Transmembrane p24 trafficking protein 2 (TMED2), Equus caballus

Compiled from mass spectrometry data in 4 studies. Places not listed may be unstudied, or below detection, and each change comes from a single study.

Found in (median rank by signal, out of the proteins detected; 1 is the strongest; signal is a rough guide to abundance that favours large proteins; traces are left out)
myofibroblasts	#1200 of 3200 (1 study)
articular cartilage	#1300 of 3000 (1 study)
superficial digital flexor tendon	#1600 of 4600 (1 study)
endometrium	#1200 of 2000 (1 study)
deep digital flexor tendon	#1800 of 3900 (1 study)
common digital extensor tendon	#1900 of 3800 (1 study)